DBI, Acyl-CoA-binding protein in Equus caballus

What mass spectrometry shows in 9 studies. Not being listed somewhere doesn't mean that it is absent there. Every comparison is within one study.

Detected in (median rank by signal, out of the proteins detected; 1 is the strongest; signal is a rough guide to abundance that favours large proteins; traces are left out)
• left atrium — rank 120 of 3100 (3 studies, 110 to 310)
• right atrium — rank 220 of 3900 (2 studies, 110 to 330)
• left ventricle — rank 240 of 3600 (2 studies, 120 to 350)
• right ventricle — rank 320 of 4600 (1 study)
• blood serum — rank 74 of 110 (1 study)
• deep digital flexor tendon — rank 510 of 3900 (1 study)
• endometrium — rank 400 of 2000 (1 study)
• superficial digital flexor tendon — rank 650 of 4600 (1 study)
• articular cartilage — rank 550 of 3000 (1 study)
• common digital extensor tendon — rank 730 of 3800 (1 study)
• yolk sac fluid — rank 350 of 660 (1 study)
• myofibroblasts — rank 1800 of 3200 (1 study)